**G-protein coupled receptor 161 (Gpr161), Mus musculus**

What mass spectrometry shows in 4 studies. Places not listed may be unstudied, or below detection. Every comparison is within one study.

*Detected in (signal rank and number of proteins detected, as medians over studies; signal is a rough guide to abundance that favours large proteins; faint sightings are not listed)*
  morula  no. 1100 of 4300 (2 studies, 990 to 1200)

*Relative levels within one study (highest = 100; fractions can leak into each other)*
  morula 100, blastocyst 74, 8-cell embryo 72, 4-cell embryo 44, down to late 2-cell embryo 28

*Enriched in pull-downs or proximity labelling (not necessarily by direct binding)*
  PSD95 intrabody-TurboID vs control TurboID, wild-type mice, 1 month [biotinylated proteins captured from hippocampal CA1 pyramidal neurons of mice]: 2.7x (n=4)

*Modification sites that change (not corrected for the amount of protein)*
  S258 phosphorylation (B2RPY5): pilocarpine-induced status epilepticus vs mock treatment, both 4 h after, diazepam given to both [hippocampus of adult male C57BL/6N mice]: 1.4x lower (n=4)
  S376 phosphorylation (B2RPY5): pilocarpine-induced status epilepticus vs mock treatment, both 4 h after, diazepam given to both [hippocampus of adult male C57BL/6N mice]: 1.4x lower (n=4)